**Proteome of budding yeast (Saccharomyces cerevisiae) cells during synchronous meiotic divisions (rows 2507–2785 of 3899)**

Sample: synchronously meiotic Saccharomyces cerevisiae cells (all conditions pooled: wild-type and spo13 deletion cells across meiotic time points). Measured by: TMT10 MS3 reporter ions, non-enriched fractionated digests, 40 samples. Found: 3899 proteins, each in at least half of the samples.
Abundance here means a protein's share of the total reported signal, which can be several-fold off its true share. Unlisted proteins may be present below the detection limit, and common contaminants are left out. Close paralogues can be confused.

2507. Uncharacterized protein YLR361C-A (YLR361C-A) [26 ppm]
2508. Telomere length regulator protein RIF1 (RIF1) [26 ppm]
2509. Genetic interactor of prohibitin 7, mitochondrial (GEP7) [26 ppm, detected in 32 of 40]
2510. Conserved oligomeric Golgi complex subunit 6 (COG6) [26 ppm]
2511. Casein kinase II subunit alpha (CKA1) [26 ppm]
2512. Transcription factor TFIIIB component B'' (BDP1) [26 ppm]
2513. Allantoicase (DAL2) [26 ppm]
2514. tRNA threonylcarbamoyladenosine dehydratase 2 (TCD2) [26 ppm]
2515. Protein PET117, mitochondrial (PET117) [26 ppm]
2516. Ubiquitin carboxyl-terminal hydrolase 5 (UBP5) [26 ppm]
2517. Ceramide synthase LAG1 (LAG1) [25 ppm, detected in 20 of 40]
2518. Spindle assembly checkpoint protein BUB3 (BUB3) [25 ppm]
2519. RNA-binding protein MRN1 (MRN1) [25 ppm]
2520. Homocitrate dehydratase, mitochondrial (ACO2) [25 ppm]
2521. Mitochondrial GTPase 1 (MTG1) [25 ppm, detected in 30 of 40]
2522. RNA polymerase II transcription factor B subunit 3 (TFB3) [25 ppm]
2523. Pre-mRNA-splicing factor CWC25 (CWC25) [25 ppm]
2524. Regulatory protein SIR4 (SIR4) [25 ppm]
2525. Glutamine sensor PIB2 (PIB2) [25 ppm]
2526. Large ribosomal subunit protein mL54 (MRPL37) [25 ppm]
2527. Biogenesis of lysosome-related organelles complex 1 subunit BLI1 (BLI1) [25 ppm]
2528. Sensitive to high expression protein 9, mitochondrial (SHE9) [25 ppm]
2529. Bud site selection protein 22 (BUD22) [25 ppm]
2530. Serine/threonine-protein kinase PKH2 (PKH2) [25 ppm]
2531. Alpha-1,2-mannosyltransferase MNN5 (MNN5) [25 ppm]
2532. GTPase MTG2, mitochondrial (MTG2) [25 ppm]
2533. Ribosome assembly protein 1 (RIA1) [25 ppm]
2534. Sporulation-specific chitinase 2 (CTS2) [25 ppm]
2535. Autophagy receptor ATG45 (ATG45) [25 ppm]
2536. Nucleolar protein 4 (NOP4) [25 ppm]
2537. Ras-like protein 1 (RAS1) [25 ppm]
2538. Serine/threonine-protein kinase RAD53 (RAD53) [25 ppm, detected in 31 of 40]
2539. DNA repair/transcription protein MET18/MMS19 (MET18) [25 ppm]
2540. Serine/threonine-protein kinase TOR2 (TOR2) [25 ppm]
2541. Protein SRL2 (SRL2) [25 ppm]
2542. Importin subunit beta-2 (KAP104) [25 ppm]
2543. Protein farnesyltransferase/geranylgeranyltransferase type-1 subunit alpha (RAM2) [25 ppm]
2544. Protein WHI4 (WHI4) [25 ppm]
2545. 3-ketodihydrosphingosine reductase TSC10 (TSC10) [25 ppm]
2546. E3 ubiquitin-protein ligase HUL5 (HUL5) [25 ppm]
2547. Importin subunit beta-3 (PSE1) [25 ppm]
2548. Uncharacterized protein YKL187C (YKL187C) [25 ppm]
2549. rRNA processing protein RCL1 (RCL1) [25 ppm]
2550. ATPase synthesis protein 25, mitochondrial (ATP25) [25 ppm]
2551. GTPase-activating protein GYP2 (MDR1) [24 ppm]
2552. Protein ORM1 (ORM1) [24 ppm]
2553. RNA end formation protein 2 (REF2) [24 ppm]
2554. Protein HIR2 (HIR2) [24 ppm, detected in 38 of 40]
2555. DNA replication regulator DPB11 (DPB11) [24 ppm, detected in 20 of 40]
2556. Nucleoporin ASM4 (ASM4) [24 ppm]
2557. Protein JSN1 (JSN1) [24 ppm]
2558. SAGA complex subunit NGG1 (NGG1) [24 ppm, detected in 39 of 40]
2559. AP-1 complex subunit gamma-1 (APL4) [24 ppm]
2560. Transcriptional regulator CRZ1 (CRZ1) [24 ppm]
2561. RNA-binding protein PIN4 (PIN4) [24 ppm]
2562. SWI/SNF global transcription activator complex subunit SWP82 (SWP82) [24 ppm]
2563. Vacuolar protein sorting-associated protein 54 (VPS54) [24 ppm]
2564. Geranylgeranyl pyrophosphate synthase BTS1 (BTS1) [24 ppm]
2565. Uncharacterized protein YML119W (YML119W) [24 ppm, detected in 38 of 40]
2566. Pre-mRNA polyadenylation factor FIP1 (FIP1) [24 ppm]
2567. Telomere length regulation protein TEL2 (TEL2) [24 ppm, detected in 38 of 40]
2568. Endoplasmic reticulum transmembrane protein 2 (YET2) [24 ppm]
2569. EKC/KEOPS complex subunit PCC1 (PCC1) [24 ppm]
2570. Monopolin complex subunit CSM1 (CSM1) [24 ppm]
2571. Trafficking protein particle complex subunit BET3 (BET3) [24 ppm]
2572. Mediator of RNA polymerase II transcription subunit 18 (SRB5) [24 ppm]
2573. Uncharacterized protein YGR117C (YGR117C) [23 ppm]
2574. Chromatin assembly factor 1 subunit B (CAC2) [23 ppm]
2575. DASH complex subunit DAD2 (DAD2) [23 ppm]
2576. Transcriptional activator HAP5 (HAP5) [23 ppm]
2577. DnaJ protein homolog XDJ1 (XDJ1) [23 ppm]
2578. ATP-dependent RNA helicase DRS1 (DRS1) [23 ppm]
2579. General transcription and DNA repair factor IIH helicase subunit XPD/RAD3 (RAD3) [23 ppm]
2580. Monopolar spindle protein 2 (MPS2) [23 ppm]
2581. Mitochondrial import inner membrane translocase subunit TIM22 (TIM22) [23 ppm]
2582. Guanosine-diphosphatase (GDA1) [23 ppm]
2583. E3 ubiquitin-protein ligase SNT2 (SNT2) [23 ppm, detected in 30 of 40]
2584. Elongator complex protein 6 (ELP6) [23 ppm]
2585. Ubiquitin carboxyl-terminal hydrolase 10 (UBP10) [23 ppm]
2586. Ribosome biogenesis protein TSR1 (TSR1) [23 ppm]
2587. Protein FUN14 (FUN14) [23 ppm]
2588. Copper transport protein CTR1 (CTR1) [23 ppm]
2589. Meiotic sister-chromatid recombination protein 3 (MSC3) [23 ppm]
2590. Plasma membrane ATPase 2 (PMA2) [23 ppm]
2591. Protein MAK11 (MAK11) [23 ppm]
2592. Rhomboid protein 1, mitochondrial (PCP1) [23 ppm]
2593. Cx9C motif-containing protein 4, mitochondrial (CMC4) [23 ppm]
2594. Ubiquinone biosynthesis protein COQ4, mitochondrial (COQ4) [23 ppm]
2595. Zinc finger protein FZF1 (FZF1) [23 ppm]
2596. Protein PAR32 (PAR32) [23 ppm, detected in 30 of 40]
2597. CDC5 pindle pole body anchor protein 1 (CSA1) [23 ppm]
2598. Bax inhibitor 1 (BXI1) [23 ppm, detected in 30 of 40]
2599. Protein BIG1 (BIG1) [23 ppm]
2600. Uncharacterized protein YFR018C (YFR018C) [23 ppm, detected in 33 of 40]
2601. Ribosomal RNA-processing protein 17 (RRP17) [23 ppm]
2602. D-2-hydroxyglutarate--pyruvate transhydrogenase DLD3 (DLD3) [23 ppm]
2603. 5-demethoxyubiquinone hydroxylase, mitochondrial (CAT5) [23 ppm, detected in 38 of 40]
2604. Uncharacterized protein YNR040W (YNR040W) [23 ppm]
2605. Fatty acid elongase 1 (ELO1) [23 ppm, detected in 39 of 40]
2606. Protein SRN2 (SRN2) [22 ppm]
2607. F-box protein YLR352W (YLR352W) [22 ppm]
2608. Putative acetyltransferase YJL218W (YJL218W) [22 ppm, detected in 33 of 40]
2609. V-type proton ATPase subunit e (VMA9) [22 ppm, detected in 30 of 40]
2610. Zinc finger transcription factor YRR1 (YRR1) [22 ppm]
2611. Protein ZIP2 (ZIP2) [22 ppm]
2612. Transcriptional regulatory protein RCO1 (RCO1) [22 ppm]
2613. RNA-binding protein SRO9 (SRO9) [22 ppm, detected in 37 of 40]
2614. Protein transport protein SBH2 (SBH2) [22 ppm, detected in 33 of 40]
2615. Membrane-anchored lipid-binding protein YSP2 (YSP2) [22 ppm]
2616. Aurora kinase (IPL1) [22 ppm]
2617. Transcription regulatory protein SNF6 (SNF6) [22 ppm, detected in 30 of 40]
2618. Mediator of RNA polymerase II transcription subunit 9 (CSE2) [22 ppm]
2619. Phospholipid-transporting ATPase accessory subunit CDC50 (CDC50) [22 ppm, detected in 29 of 40]
2620. U3 small nucleolar RNA-associated protein 4 (UTP4) [22 ppm]
2621. Protein OS-9 homolog (YOS9) [22 ppm]
2622. Uncharacterized protein YMR160W (YMR160W) [22 ppm]
2623. Ubiquitin-conjugating enzyme E2 7 (UBC7) [22 ppm]
2624. LSM complex subunit LSM2 (LSM2) [22 ppm]
2625. Structural maintenance of chromosomes protein 2 (SMC2) [22 ppm]
2626. Ethanol acetyltransferase 1 (EAT1) [22 ppm, detected in 39 of 40]
2627. Diacylglycerol O-acyltransferase 1 (DGA1) [22 ppm, detected in 30 of 40]
2628. DNA damage-binding protein CMR1 (CMR1) [22 ppm]
2629. [Pyruvate dehydrogenase [acetyl-transferring]]-phosphatase 2, mitochondrial (PTC6) [22 ppm]
2630. DNA topoisomerase 1 (TOP1) [22 ppm]
2631. Putative uncharacterized protein YLR173W (YLR173W) [22 ppm]
2632. Membrane protein PTM1 (PTM1) [22 ppm]
2633. tRNA 2'-phosphotransferase (TPT1) [22 ppm]
2634. Protein PAM1 (PAM1) [21 ppm]
2635. Protein virilizer (VIR1) [21 ppm, detected in 39 of 40]
2636. Ribonuclease H (RNH1) [21 ppm]
2637. Exosome complex component SKI6 (SKI6) [21 ppm]
2638. Glutamyl-tRNA(Gln) amidotransferase subunit A, mitochondrial (HER2) [21 ppm]
2639. CDP-diacylglycerol--glycerol-3-phosphate 3-phosphatidyltransferase (PGS1) [21 ppm]
2640. Autophagy-related protein 11 (ATG11) [21 ppm]
2641. Pre-mRNA-processing factor 17 (CDC40) [21 ppm, detected in 39 of 40]
2642. Protein NSG1 (NSG1) [21 ppm]
2643. Ribosome biogenesis protein BRX1 (BRX1) [21 ppm]
2644. Phosphatidylinositol 4-phosphate 5-kinase MSS4 (MSS4) [21 ppm, detected in 38 of 40]
2645. Cell division control protein 25 (CDC25) [21 ppm]
2646. AP-2 complex subunit mu (APM4) [21 ppm]
2647. Low molecular weight phosphotyrosine protein phosphatase (LTP1) [21 ppm, detected in 30 of 40]
2648. Histone-lysine N-methyltransferase, H3 lysine-4 specific (SET1) [21 ppm]
2649. Uncharacterized protein YKL018C-A (YKL018C-A) [21 ppm]
2650. Exocyst complex component SEC6 (SEC6) [21 ppm]
2651. Mitochondrial translation optimization protein 1 (MTO1) [21 ppm, detected in 30 of 40]
2652. CDP-diacylglycerol--inositol 3-phosphatidyltransferase (PIS1) [21 ppm]
2653. C-22 sterol desaturase ERG5 (ERG5) [21 ppm]
2654. Myosin-4 (MYO4) [21 ppm, detected in 30 of 40]
2655. 1-phosphatidylinositol 3-phosphate 5-kinase FAB1 (FAB1) [21 ppm]
2656. Pre-rRNA-processing protein PNO1 (PNO1) [21 ppm]
2657. Thioredoxin reductase 2, mitochondrial (TRR2) [21 ppm]
2658. Mitochondrial import inner membrane translocase subunit TIM17 (TIM17) [20 ppm, detected in 30 of 40]
2659. Chromatin structure-remodeling complex subunit RSC1 (RSC1) [20 ppm]
2660. Aspartic proteinase 3 (YPS1) [20 ppm]
2661. Large ribosomal subunit protein mL53 (MRPL44) [20 ppm]
2662. BEM1-interacting protein 2 (BOI2) [20 ppm, detected in 37 of 40]
2663. Uncharacterized protein YDL186W (YDL186W) [20 ppm, detected in 39 of 40]
2664. GTPase-activating protein GYP5 (GYP5) [20 ppm, detected in 39 of 40]
2665. Tubulin-specific chaperone C (CIN2) [20 ppm, detected in 36 of 40]
2666. Exocyst complex component EXO84 (EXO84) [20 ppm]
2667. mRNA transport regulator MTR2 (MTR2) [20 ppm, detected in 30 of 40]
2668. Orotate phosphoribosyltransferase 2 (URA10) [20 ppm]
2669. Inositol diphosphatase SIW14 (SIW14) [20 ppm]
2670. Nuclear control of ATPase protein 2 (NCA2) [20 ppm]
2671. Fe-S cluster assembly protein DRE2 (DRE2) [20 ppm]
2672. Mitochondrial MYO2 receptor-related protein 1 (MMR1) [20 ppm]
2673. Protein COS8 (COS8) [20 ppm, detected in 39 of 40]
2674. Cyclin CCL1 (CCL1) [20 ppm]
2675. ATP-dependent DNA helicase SRS2 (SRS2) [20 ppm, detected in 20 of 40]
2676. Autophagy-related protein 17 (ATG17) [20 ppm]
2677. Pre-mRNA-processing factor 19 (PRP19) [20 ppm]
2678. Mannan polymerase I complex VAN1 subunit (VAN1) [20 ppm]
2679. Dolichyl-phosphate-mannose--protein mannosyltransferase 3 (PMT3) [20 ppm, detected in 30 of 40]
2680. Uncharacterized protein YNL011C (YNL011C) [20 ppm]
2681. Geranylgeranyl transferase type-2 subunit beta (BET2) [20 ppm]
2682. U3 small nucleolar RNA-associated protein 12 (DIP2) [20 ppm]
2683. Iron transporter SMF3 (SMF3) [20 ppm]
2684. U3 small nucleolar RNA-associated protein 13 (UTP13) [20 ppm]
2685. Phosphatidylinositol 4,5-bisphosphate-binding protein SLM2 (SLM2) [20 ppm]
2686. Ribosome biogenesis protein MAK21 (MAK21) [20 ppm]
2687. AP-1 complex subunit mu-1-I (APM1) [20 ppm]
2688. Chromatin structure-remodeling complex protein RSC30 (RSC30) [20 ppm]
2689. Dolichyl-diphosphooligosaccharide--protein glycosyltransferase subunit OST2 (OST2) [20 ppm]
2690. UBX domain-containing protein 7 (UBX7) [20 ppm]
2691. Ino eighty subunit 2 (IES2) [20 ppm]
2692. Inner centromere protein SLI15 (SLI15) [20 ppm]
2693. Iron-sulfur clusters transporter ATM1, mitochondrial (ATM1) [19 ppm, detected in 30 of 40]
2694. Peptide chain release factor 1, mitochondrial (MRF1) [19 ppm]
2695. 20S-pre-rRNA D-site endonuclease NOB1 (NOB1) [19 ppm]
2696. Mitochondrial inner membrane protease ATP23 (ATP23) [19 ppm]
2697. Probable UTP--glucose-1-phosphate uridylyltransferase (YHL012W) [19 ppm, detected in 37 of 40]
2698. NAP1-binding protein 2 (NBP2) [19 ppm]
2699. Protein AIM7 (AIM7) [19 ppm]
2700. Vacuolar protein-sorting-associated protein 60 (VPS60) [19 ppm, detected in 37 of 40]
2701. Oxidoreductase-like protein SRL4 (SRL4) [19 ppm, detected in 30 of 40]
2702. Phosducin-like protein 1 (PLP1) [19 ppm, detected in 36 of 40]
2703. COMPASS component SWD2 (SWD2) [19 ppm]
2704. Anaphase-promoting complex subunit CDC26 (CDC26) [19 ppm, detected in 34 of 40]
2705. Protein PET54 (PET54) [19 ppm]
2706. U2 small nuclear ribonucleoprotein A' (LEA1) [19 ppm, detected in 39 of 40]
2707. Uncharacterized acyltransferase YDR018C (YDR018C) [19 ppm]
2708. Maintenance of telomere capping protein 3, mitochondrial (MTC3) [19 ppm]
2709. Actin-like protein ARP6 (ARP6) [19 ppm]
2710. YAP1-binding protein 2 (YBP2) [19 ppm, detected in 30 of 40]
2711. 26S proteasome complex subunit SEM1 (SEM1) [19 ppm, detected in 30 of 40]
2712. tRNA pseudouridine(38/39) synthase (DEG1) [19 ppm]
2713. Deaminated glutathione amidase (NIT2) [19 ppm]
2714. Protein SAN1 (SAN1) [19 ppm]
2715. Protein IVY1 (IVY1) [19 ppm]
2716. DASH complex subunit SPC34 (SPC34) [19 ppm]
2717. MIP18 family protein YHR122W (YHR122W) [19 ppm]
2718. Uncharacterized protein YGL138C (YGL138C) [19 ppm, detected in 38 of 40]
2719. Altered inheritance rate of mitochondria protein 25 (AIM25) [19 ppm]
2720. Protein SMY2 (SMY2) [19 ppm]
2721. Inner nuclear membrane protein HEH2 (HEH2) [19 ppm]
2722. Protein SVP26 (SVP26) [19 ppm]
2723. Mitochondrial metalloendopeptidase OMA1 (OMA1) [19 ppm]
2724. Small ribosomal subunit protein bS6m (MRP17) [18 ppm]
2725. Rab proteins geranylgeranyltransferase component A (MRS6) [18 ppm]
2726. Bifunctional protein RIB2 (RIB2) [18 ppm]
2727. Cap-associated protein CAF20 (CAF20) [18 ppm, detected in 30 of 40]
2728. Something about silencing protein 10 (SAS10) [18 ppm]
2729. THO complex subunit HPR1 (HPR1) [18 ppm]
2730. Transcriptional regulatory protein PHO23 (PHO23) [18 ppm]
2731. Small nuclear ribonucleoprotein Sm D2 (SMD2) [18 ppm, detected in 30 of 40]
2732. Mitochondrial import protein 1 (MIM1) [18 ppm, detected in 39 of 40]
2733. ATP-dependent DNA helicase PIF1 (PIF1) [18 ppm]
2734. Biogenesis of lysosome-related organelles complex 1 subunit KXD1 (KXD1) [18 ppm]
2735. Glutaredoxin-8 (GRX8) [18 ppm]
2736. GTPase-activating protein GYP6 (GYP6) [18 ppm]
2737. 25S rRNA (adenine(645)-N(1))-methyltransferase (RRP8) [18 ppm]
2738. Origin recognition complex subunit 1 (ORC1) [18 ppm]
2739. Mitochondrial zinc maintenance protein 1, mitochondrial (MZM1) [18 ppm]
2740. Hexose transporter HXT14 (HXT14) [18 ppm, detected in 30 of 40]
2741. GLC7-interacting protein 1 (GIP1) [18 ppm, detected in 35 of 40]
2742. SNF1 protein kinase subunit beta-3 (GAL83) [18 ppm]
2743. Nucleolar protein 16 (NOP16) [18 ppm]
2744. Flippase kinase 1 (FPK1) [18 ppm]
2745. MIOREX complex component 4 (MRX4) [18 ppm]
2746. Target of rapamycin complex 1 subunit TCO89 (TCO89) [18 ppm]
2747. Ribosome assembly protein RSM22, mitochondrial (RSM22) [18 ppm]
2748. Vacuolar amino acid transporter 1 (AVT1) [18 ppm]
2749. RQC trigger complex subunit RQT4 (RQT4) [18 ppm]
2750. Vacuolar protein sorting-associated protein 45 (VPS45) [18 ppm]
2751. N-glycosylation protein EOS1 (EOS1) [18 ppm, detected in 38 of 40]
2752. DNA-directed RNA polymerase III subunit RPC6 (RPC34) [18 ppm]
2753. Mitochondrial import inner membrane translocase subunit TIM12 (TIM12) [18 ppm]
2754. Mitochondrial distribution and morphology protein 12 (MDM12) [18 ppm]
2755. Centromere DNA-binding protein complex CBF3 subunit A (CBF2) [18 ppm]
2756. Transcriptional activator HAP2 (HAP2) [18 ppm, detected in 38 of 40]
2757. Uncharacterized protein YOR019W (YOR019W) [18 ppm, detected in 39 of 40]
2758. Pre-mRNA-processing factor 31 (PRP31) [18 ppm, detected in 38 of 40]
2759. U3 small nucleolar RNA-associated protein 16 (BUD21) [18 ppm]
2760. Shuttling pre-60S factor ECM1 (ECM1) [18 ppm, detected in 30 of 40]
2761. Mitochondrial chaperone BCS1 (BCS1) [18 ppm]
2762. Cystathionine gamma-synthase (STR2) [18 ppm]
2763. Mediator of RNA polymerase II transcription subunit 19 (ROX3) [18 ppm, detected in 35 of 40]
2764. Cytochrome B pre-mRNA-processing protein 2 (CBP2) [18 ppm]
2765. Transcription initiation factor IIE subunit alpha (TFA1) [18 ppm]
2766. Uncharacterized protein YIL055C (YIL055C) [18 ppm]
2767. Protein ECM19 (ECM19) [18 ppm, detected in 38 of 40]
2768. Dolichyl-diphosphooligosaccharide--protein glycosyltransferase subunit OST6 (OST6) [17 ppm]
2769. SAGA complex subunit SGF73 (SGF73) [17 ppm]
2770. Mitochondrial import receptor subunit TOM7 (TOM7) [17 ppm, detected in 31 of 40]
2771. Probable phosphatidylinositol 3,4,5-trisphosphate 3-phosphatase TEP1 (TEP1) [17 ppm, detected in 35 of 40]
2772. 4-hydroxybenzoate polyprenyltransferase, mitochondrial (COQ2) [17 ppm]
2773. Flavin carrier protein 2 (FLC2) [17 ppm]
2774. DASH complex subunit DAD3 (DAD3) [17 ppm]
2775. Peroxisomal biogenesis factor 3 (PEX3) [17 ppm]
2776. Protein transport protein SEC9 (SEC9) [17 ppm]
2777. Putative serine/threonine-protein kinase YPL150W (YPL150W) [17 ppm]
2778. Protein STE50 (STE50) [17 ppm]
2779. Negative regulator of sporulation MDS3 (MDS3) [17 ppm]
2780. ATPase histone chaperone YTA7 (YTA7) [17 ppm, detected in 38 of 40]
2781. Inner membrane assembly complex subunit 17 (INA17) [17 ppm]
2782. ATP-dependent RNA helicase MAK5 (MAK5) [17 ppm]
2783. Sorting assembly machinery 37 kDa subunit (SAM37) [17 ppm]
2784. DNA replication licensing factor MCM7 (MCM7) [17 ppm]
2785. COMPASS component SPP1 (SPP1) [17 ppm, detected in 30 of 40]